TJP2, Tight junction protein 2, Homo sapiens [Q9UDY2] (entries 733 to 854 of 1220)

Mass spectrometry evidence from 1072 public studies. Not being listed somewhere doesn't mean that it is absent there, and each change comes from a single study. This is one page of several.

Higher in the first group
- neoplastic parenchyma vs histologically healthy acinar parenchyma, in microdissected parenchymal regions of pancreas from pancreatic ductal adenocarcinoma patients: 2.3× (n=9)
- YRDC knockdown vs control knockdown, both in high threonine medium, in human GSC456 glioblastoma stem cells: 1.8× (n=4)
- ADAM12S overexpression vs ZsGreen control, in human H1688 small cell lung cancer cells stably expressing ZsGreen: 3× (n=3)
- USP18 knockout vs wild type, both treated with IFN, in human HAP1 cells: 1.6× (n=3)
- IFNα2a vs untreated, in USP18 knockout, in human HAP1 cells: 1.9× (n=3)
- NAA35 knockout vs wild type, in human HAP1 cells: 2.9× (n=4)
- CSC-enriched spheroids in serum-free 3D culture vs adherent parental cells in serum-containing medium, in human HCT116 colorectal cancer cells: 2× (n=3)
- ATP5F1B knockout vs wild type, in human HEK293 cells: 2.1× (n=3)
- HCMV infection (48 h) vs mock, in wild-type cells, in human HFF-1 foreskin fibroblasts: 1.5× (n=4)
- NCGC-6782 (1 µM, 24 h) vs DMSO, in human HT-1080 cells: 1.9× (n=4)
- iPSC 201B7 vs parental dermal fibroblasts, in human induced pluripotent stem cells 201B7 vs human dermal fibroblasts HDF1388 in culture: 4.8× (n=3)
- lesional psoriasis skin vs healthy control skin, in laser-microdissected inner epidermis (excluding stratum corneum) of human skin biopsies: 1.6× (n=8)
- day 60 vs day 5 of maturation, cTnC D65A mutant, in human iPSC-derived cardiomyocytes: 4.2× (n=3)
- day 17 of differentiation vs day 0, in human induced pluripotent stem cells differentiated into keratinocytes in culture: 1.7× (n=5)
- day 11 of differentiation vs day 0 iPSCs, in human Ff-I01 iPSCs differentiated into hepatocyte-like cells in 2D culture: 1.7× (n=3)
- day 13 of differentiation vs day 0 iPSCs, in human Ff-I01 iPSCs differentiated into hepatocyte-like cells in 2D culture: 2.5× (n=3)
- day 17 of differentiation vs day 0 iPSCs, in human Ff-I01 iPSCs differentiated into hepatocyte-like cells in 2D culture: 2.3× (n=2)
- day 21 of differentiation vs day 0 iPSCs, in human Ff-I01 iPSCs differentiated into hepatocyte-like cells in 2D culture: 2× (n=3)
- basal-out suspension culture vs Matrigel culture, both in differentiation medium for 6 days, in human jejunal enteroids derived from adult stem cells: 1.9× (n=4)
- apical-out suspension culture vs Matrigel culture, both in differentiation medium for 6 days, in human jejunal enteroids derived from adult stem cells: 1.6× (n=4)
- chronic BRAF-inhibitor resistant vs parental, both DMSO-treated, in human K029A melanoma cells: 2.5× (n=3)
- PMA vs untreated, in SNORD127-inactivated cells, in human K562 cells with SNORD127 gene inactivated: 2× (n=3)
- PMA vs untreated, in SNORD98-inactivated cells, in human K562 cells with SNORD98 gene inactivated: 2.6× (n=4)
- PMA vs untreated, in SNORD91A-inactivated cells, in human K562 cells with SNORD91A gene inactivated: 2.8× (n=4)
- imatinib-resistant ImR vs parental K562, both drug-free, in human K562 chronic myeloid leukemia cells and their imatinib-resistant derivative ImR: 1.9× (n=4)
- LIN28A overexpression vs empty vector, in human K562 cells stably transduced with a lentiviral vector: 1.3× (n=3)
- liver metastasis vs normal adjacent colon mucosa, in liver tissue of patients with metastatic colorectal cancer vs colon tissue of patients with metastatic colorectal cancer: 2.9× (n=4)
- FGF2 (24 h) vs control, in human MCF-7 breast cancer cells: 1.9× (n=3)
- FGF4 (24 h) vs control, in human MCF-7 breast cancer cells: 1.7× (n=3)
- pomalidomide (24 h) vs DMSO, in human MM.1S multiple myeloma cells: 1.5× (n=2)
- ALKAL2 (24 h) vs untreated, in human NB1 neuroblastoma cells: 1.4× (n=2)
- pancreatoblastoma vs normal, in formalin-fixed paraffin-embedded pancreas tissue from people: 3.5× (n=9)
- pancreatic ductal adenocarcinoma vs normal, in formalin-fixed paraffin-embedded pancreas tissue from people: 5.8× (n=9)
- sotorasib (5 days) vs DMSO, in human pancreatic ductal adenocarcinoma cells: 1.8× (n=3)
- day 59 duct-like organoids vs day 13 pancreatic progenitors, in pancreatic cells differentiated in vitro from human embryonic stem cell line HUES8: 2× (n=3)
- long-term zinc treatment vs untreated, in human PC-3 prostate cancer cells: 1.5× (n=3)
- signet ring carcinoma cells vs non-cancerous epithelial cells, in laser-microdissected cells from formalin-fixed prostate tissue of a patient with signet ring cell carcinoma: 2× (n=3)
- palbociclib alone (enlarged) vs palbociclib plus Torin1 for 6 days, in human RPE1 cells arrested in G1 with palbociclib: 1.8× (n=3)
- enlarged cells vs contact-inhibited cells, both in palbociclib for 6 days, in human RPE1 cells arrested in G1 with palbociclib: 1.4× (n=3)
- FLCN knockout vs FLCN wild-type, in human RPTEC/TERT1 renal proximal tubular epithelial cells: 2.2× (n=3)
- CTCF degradation by IAA (48 h) vs untreated, in human SEM B-cell acute lymphoblastic leukemia cells carrying an auxin-inducible degron on CTCF: 1.7× (n=3)
- FT671 vs DMSO, undifferentiated, in human SH-SY5Y neuroblastoma cells: 3.4× (n=3)
- VZV infection (48 h) vs uninfected, in human SK-N-BE2 neuroblastoma cells: 1.6× (n=12)
- 500 nM decitabine vs untreated, in human SKOV3-IP1 ovarian cancer cells: 1.9× (n=3)
- DOT1L inhibitor plus EZH2 inhibitor vs DMSO, in human SU-DHL-6 diffuse large B cell lymphoma cells: 1.5× (n=4)
- MZ1-resistant vs parental, in human SUM159 breast cancer cells: 3× (n=4)
- semantic dementia vs non-demented controls, in laser-microdissected grey matter of temporal cortex from human post-mortem brain: 2.4× (n=22)
- late-onset Alzheimer's disease vs age-matched cognitively unimpaired older controls, in post-mortem middle temporal lobe grey matter from human donors: 1.6× (n=31)
- TBXT-inhibiting DARPin D4 vs control DARPin E3_5, both with non-targeting sgRNA, in human UM-Chor1 chordoma cells expressing Cas9: 1.6× (n=3)
- 1 nM R1881 for 28 h vs DMSO, in human VCaP prostate cancer cells after 2 days in hormone-deprived medium: 1.6× (n=3)

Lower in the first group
- 22Rv1 prostate cancer cells vs benign RWPE-1 cells, both in MEM, in human 22Rv1 prostate cancer cells vs human RWPE-1 benign prostate epithelial cells: 18× (n=3)
- 3D culture vs 2D adherent culture, control shGFP cells, in human A673 Ewing sarcoma cells: 1.5× (n=3)
- adrenocortical tumour vs normal adrenal tissue, in adrenal gland tissue from children: 2.5× (n=32)
- triciribine (6 h) vs DMSO (6 h), in human ALL-SIL T-cell acute lymphoblastic leukemia cells: 1.4× (n=4)
- 7 days storage vs immediate processing, citrate tube, in large extracellular vesicles isolated from blood plasma of healthy adults: 5.6× (n=3)
- BT-549 triple-negative breast cancer cells vs non-tumorigenic MCF-10A cells, in human BT-549 breast cancer cells vs human MCF-10A breast epithelial cells: 2.8× (n=9)
- RS-35d (20 µM, 24 h) vs DMSO vehicle, in human BxPC-3 pancreatic ductal adenocarcinoma cells: 1.7× (n=3)
- day 25 vs day 0 of differentiation, in human cerebral organoids derived from stem cells: 3.3× (n=4)
- day 43 vs day 0 of differentiation, in human cerebral organoids derived from stem cells: 5× (n=4)
- day 70 vs day 0 of differentiation, in human cerebral organoids derived from stem cells: 5.6× (n=4)
- day 120 vs day 0 of differentiation, in human cerebral organoids derived from stem cells: 5.6× (n=4)
- cortical organoids (IDMA medium) vs undifferentiated iPSCs, in 10-week cortical organoids differentiated from human induced pluripotent stem cells vs human induced pluripotent stem cells (UCLiOO017-A-1 line): quantified only in iPSC (n=3)
- embryoid bodies vs iPSCs, in embryoid bodies differentiated from human hi12 iPSCs vs human hi12 induced pluripotent stem cells: 2.5× (n=3)
- embryoid body differentiation vs undifferentiated stem cells, in embryoid bodies differentiated from human H9 embryonic stem cells vs human H9 embryonic stem cells: 1.5× (n=3)
- orthochromatic stage vs polychromatophilic stage, in FACS-sorted erythroid cells from in vitro differentiation of human CD34+ hematopoietic stem and progenitor cells: 1.7× (n=4)
- V8 protease (24 h) vs vehicle control, in culture medium of human HaCaT keratinocytes: 4.5× (n=5)
- HA-tagged Orf9b expression vs mock, in TOM70 knockdown cells, in human HEK293 cells grown on galactose medium: quantified only in KD mock (n=4)
- 10 µM tebufenpyrad vs DMSO control, 24 h, in differentiated human HepaRG liver cells: 1.8× (n=3)
- HNF4A DNA-binding domain deletion vs wild type, at day 9, in hepatic progenitor cells (day 9 of differentiation) derived from human embryonic stem cells: 2.9× (n=4)
- narciclasine (24 h) vs DMSO, in human HMC3 microglial cells: 1.6× (n=3)
- Torin2 (24 h) vs DMSO, in human HMC3 microglial cells: 1.6× (n=3)
- miR-940 overexpression vs control pre-miR transfection, in human HT-1080 fibrosarcoma cells: 1.8× (n=4)
- RSL3 vs vehicle (DMSO), in human HT-1080 fibrosarcoma cells: 1.4× (n=3)
- ionizing radiation-induced senescence vs proliferating cells, in human hTERT RPE-1 retinal pigment epithelial cells: 2.3× (n=4)
- Inflachromene (5 days) vs untreated, in proliferative early-passage human IMR90 lung fibroblasts: 1.6× (n=3)
- serum starvation (0.01% FBS, 1 day) vs complete medium, in proliferative early-passage human IMR90 lung fibroblasts: 2.5× (n=3)
- Ngn2-induced neurons (18 days) vs hiPSCs, in human hiPSC-derived Ngn2-induced neurons vs human hiPSCs: 36× (n=2)
- differentiation time point 10 vs time point 1, in human iPSC-derived NGN2-induced glutamatergic neurons: 2.7× (n=2)
- day 2 vs day 0 of neuronal differentiation, in H9 human embryonic stem cells differentiating into induced neurons by NGN2 induction: 1.5× (n=2)
- day 4 vs day 0 of neuronal differentiation, in H9 human embryonic stem cells differentiating into induced neurons by NGN2 induction: 3.5× (n=2)
- day 6 vs day 0 of neuronal differentiation, in H9 human embryonic stem cells differentiating into induced neurons by NGN2 induction: 4.4× (n=2)
- day 8 vs day 0 of neuronal differentiation, in H9 human embryonic stem cells differentiating into induced neurons by NGN2 induction: 6.5× (n=2); this study has 2 more such comparisons
- day 7 of neuronal induction vs undifferentiated iPSCs, in human iPSC-derived cells carrying doxycycline-inducible NGN2, cultured feeder-free: 9.7× (n=3)
- day 14 of neuronal induction vs undifferentiated iPSCs, in human iPSC-derived cells carrying doxycycline-inducible NGN2, cultured feeder-free: 12× (n=3)
- aneurysm tissue without thrombus vs control aorta, in infrarenal abdominal aorta tissue from human adults: 3.3× (n=5)
- iPSC-derived endothelial cells (day 21) vs undifferentiated iPSCs, in human iPSC-derived endothelial cells vs human induced pluripotent stem cells: 4.8× (n=3)
- passage 0 vs day 17 of differentiation, in human induced pluripotent stem cells differentiated into keratinocytes in culture: 1.7× (n=5)
- day 3 of neuronal differentiation vs undifferentiated iPSCs, in human KOLF2.1J iPSCs differentiated into neurons in culture: 5.5× (n=5)
- day 7 of neuronal differentiation vs undifferentiated iPSCs, in human KOLF2.1J iPSCs differentiated into neurons in culture: 19× (n=5)
- day 10 of neuronal differentiation vs undifferentiated iPSCs, in human KOLF2.1J iPSCs differentiated into neurons in culture: 32× (n=5)
- day 14 of neuronal differentiation vs undifferentiated iPSCs, in human KOLF2.1J iPSCs differentiated into neurons in culture: 40× (n=5); this study has 2 more such comparisons
- day 3 vs day 0 of doxycycline-induced NGN3 differentiation, in human NGN3-inducible iPSC-derived neurons (NGN3m line) differentiated in culture: 2.5× (n=3)
- day 5 vs day 0 of doxycycline-induced NGN3 differentiation, in human NGN3-inducible iPSC-derived neurons (NGN3m line) differentiated in culture: 3.9× (n=3)
- day 5 vs day 3 of doxycycline-induced NGN3 differentiation, in human NGN3-inducible iPSC-derived neurons (NGN3m line) differentiated in culture: 1.5× (n=3)
- day 4 of differentiation vs day 0 iPSCs, in human Ff-I01 iPSCs differentiated into hepatocyte-like cells in 2D culture: 3.9× (n=2)
- day 7 of differentiation vs day 0 iPSCs, in human Ff-I01 iPSCs differentiated into hepatocyte-like cells in 2D culture: 1.9× (n=3)
- activation for 18 h vs unstimulated, in human Jurkat T cells: 1.7× (n=3)
- ATP6V1E1 knockdown vs non-targeting control, in lysosomes isolated by Lyso-IP from human K562 CRISPRi cells (total lysosomal extract): 1.8× (n=3)
- triciribine (24 h) vs DMSO (24 h), in human KASUMI-10 acute lymphoblastic leukemia cells: 1.5× (n=4)
- LNCaP prostate cancer cells vs benign RWPE-1 cells, both in MEM, in human LNCaP prostate cancer cells vs human RWPE-1 benign prostate epithelial cells: 8× (n=3)
- lung adenocarcinoma vs matched adjacent normal lung, in surgically resected lung tissue from lung adenocarcinoma patients: 1.9× (n=22)
- lung tumor vs normal tumor-adjacent tissue, in lung tissue of non-small cell lung cancer patients: 3× (n=25)
- TGF-β1 vs untreated, in human LX-2 hepatic stellate cell line lysates: 1.6× (n=6)
- TGF-β1 (10 days) vs untreated, in human MCF10A cells: 1.5× (n=2)
- formalin-fixed paraffin-embedded vs fresh frozen preservation, in WHO grade I meningioma tumour tissue from patients: 3× (n=8)
- palbociclib (24 h) vs DMSO, in human MM.1S multiple myeloma cells: 1.5× (n=2)
- 100 nM crenolanib vs DMSO control, in extracellular vesicles secreted by human MOLM-14 acute myeloid leukemia cells: 3× (n=3)
- 10 nM crenolanib plus 50 nM HPI-1 vs DMSO control, in extracellular vesicles secreted by human MOLM-14 acute myeloid leukemia cells: 2.2× (n=3)
- differentiation time point 10 vs time point 1, in human iPSC-derived patterned motor neurons: 4.5× (n=2)
- day 10 vs day 1 of differentiation, with IGF1, in primary human myotubes differentiated in culture from skeletal muscle myoblasts in serum-free medium: 1.8× (n=4)
- ALKAL2 with lorlatinib vs ALKAL2 alone, 24 h, in human NB1 neuroblastoma cells: 1.7× (n=2)
- day 21 neural stem cells vs day 0 iPSCs, in 3D neural stem cell spheroids derived from human SBAD2 iPSCs by neural induction vs human SBAD2 induced pluripotent stem cells: 20× (n=5)
- P3H1 siRNA vs control siRNA, in human PANC-1 pancreatic cancer cells: 1.9× (n=3)
- sotorasib plus JWJ-01-306 vs sotorasib alone (5 days), in human pancreatic ductal adenocarcinoma cells: 2× (n=3)
- 500 nM brequinar (7 days) vs DMSO, in human PaTu-8902 pancreatic cancer cells: 1.3× (n=3)
- PC3 prostate cancer cells vs benign RWPE-1 cells, both in MEM, in human PC3 prostate cancer cells vs human RWPE-1 benign prostate epithelial cells: 5.8× (n=3)
- KSFM vs MEM culture medium in RWPE-1 cells, in human RWPE-1 benign prostate epithelial cells: 1.6× (n=3)
- 10 µM TBBPA vs DMSO (8 days), in in vitro differentiated human SGBS adipocytes: 1.8× (n=4)
- differentiated vs undifferentiated, wild type, in human SH-SY5Y neuroblastoma cells: quantified only in Undiff WT (n=3)
- retinoic acid in 10% FBS for 6 days vs undifferentiated, in human SH-SY5Y neuroblastoma cells: 2.1× (n=3)
- retinoic acid then retinoic acid plus TPA in 10% FBS for 6 days vs undifferentiated, in human SH-SY5Y neuroblastoma cells: 1.8× (n=3)
- retinoic acid in 3% FBS for 6 days vs undifferentiated, in human SH-SY5Y neuroblastoma cells: 3.3× (n=3)